**Prnd Prion-like protein doppel in Mus musculus [Q9QUG3]**

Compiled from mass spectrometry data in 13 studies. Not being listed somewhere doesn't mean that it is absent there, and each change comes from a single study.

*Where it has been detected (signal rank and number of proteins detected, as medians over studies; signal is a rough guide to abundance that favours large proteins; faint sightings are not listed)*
  testis  rank 1700 of 5900 (5 studies, 620 to 5600)
  skeletal muscle  rank 3100 of 7500 (2 studies, 1300 to 4900)
  round spermatids  rank 3100 of 5200 (1 study)
  cultured microglia  rank 3800 of 7000 (1 study)

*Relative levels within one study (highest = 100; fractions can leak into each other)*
  fractions of 4T1 cells: small extracellular vesicles 100, blebbisomes 51, motile vesicles 47, large extracellular vesicles 46, down to 2800 g pellet 34

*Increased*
  right ventricle of mice | Pkp2 conditional knockout vs control | 1.8x (n=5)

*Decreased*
  testes of adult mice | Mov10l1 conditional knockout vs littermate control | 4.7x (n=5)
  testis of six-week-old male C57 mice | NHWD870 (4 mg/kg, 3 weeks) vs untreated | 1.3x (n=3)

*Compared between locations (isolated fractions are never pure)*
  extracellular vesicles from mouse 4T1 breast cancer cells | MoVes vs small EVs | 1.9x lower (n=3)
  Mus musculus | brain capillary fraction vs whole brain lysate | quantified only in brain capillaries (n=4)